**Dbil5 – Diazepam-binding inhibitor-like 5, Mus musculus**

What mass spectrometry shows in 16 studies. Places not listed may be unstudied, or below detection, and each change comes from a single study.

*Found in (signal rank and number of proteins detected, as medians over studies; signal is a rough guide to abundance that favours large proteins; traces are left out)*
• testis | no. 330 of 5200 (9 studies, middle half 240 to 1300)
• sperm | no. 320 of 4200 (3 studies, 53 to 530)
• round spermatids | no. 1700 of 6100 (2 studies, 340 to 3000)
• spermatocytes | no. 4500 of 7000 (1 study)

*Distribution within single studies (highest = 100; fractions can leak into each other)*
• late 2-cell embryo 100, late 1-cell embryo 100, MII oocytes 28

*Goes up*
• late 1-cell embryos of B6D2F1 mice vs metaphase II oocytes of B6D2F1 mice | late 1-cell embryos vs MII oocytes | 3.6x (n=2)
• sorted male germ cells from mouse testis | early diplotene vs late pachytene spermatocytes | 1.5x (n=3)

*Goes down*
• sorted male germ cells from mouse testis | zygotene vs leptotene spermatocytes | 5.7x (n=3)
• testis of 11-month-old male mice | human aromatase overexpression (AROM+) vs wild type | 3.9x (n=3)
• testes of adult mice | Mov10l1 conditional knockout vs littermate control | 61x (n=5)
• testis of six-week-old male C57 mice | NHWD870 (4 mg/kg, 3 weeks) vs untreated | 2.1x (n=3)